Grid1 – Glutamate receptor ionotropic, delta-1 in Rattus norvegicus

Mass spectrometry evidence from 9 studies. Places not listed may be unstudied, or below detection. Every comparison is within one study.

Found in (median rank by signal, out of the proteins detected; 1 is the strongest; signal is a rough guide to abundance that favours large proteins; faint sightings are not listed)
  lateral septum | #1600 of 3800 (1 study)
  frontal cortex | #2700 of 6700 (1 study)
  spinal cord | #2500 of 5500 (2 studies, 2400 to 2600)
  hippocampus | #3100 of 6800 (4 studies, 2300 to 3900)
  INS-1E cells | #7000 of 10000 (1 study)